== VIT_07s0005g04750, Succinate dehydrogenase subunit 6, mitochondrial, Vitis vinifera ==

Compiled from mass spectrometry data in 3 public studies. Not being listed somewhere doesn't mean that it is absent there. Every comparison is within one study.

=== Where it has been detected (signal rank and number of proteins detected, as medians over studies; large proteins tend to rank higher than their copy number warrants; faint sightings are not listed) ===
  leaf petiole | rank 450 of 3900 (1 study)
  berry skin (Vitis vinifera with Vitis labrusca) | rank 260 of 820 (1 study)
  leaf petiole (Vitis vinifera with Grapevine red blotch virus) | rank 570 of 4000 (1 study)
  leaf (Vitis vinifera with Grapevine red blotch virus) | rank 680 of 3000 (1 study)
  berry skin (Vitis vinifera with Vitis berlandieri with Vitis riparia) | rank 400 of 1000 (1 study)
  leaf | rank 740 of 2900 (1 study)
  berry skin | rank 470 of 1000 (1 study)
  berry mesocarp | rank 720 of 1400 (1 study)
  young leaf | rank 1100 of 2400 (1 study)
  young leaf (Vitis vinifera with Grapevine red blotch virus) | rank 1200 of 2400 (1 study)

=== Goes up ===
  post-veraison vs pre-veraison [berry mesocarp of Niagara Rosada grapevine]: 1.8× (n=3)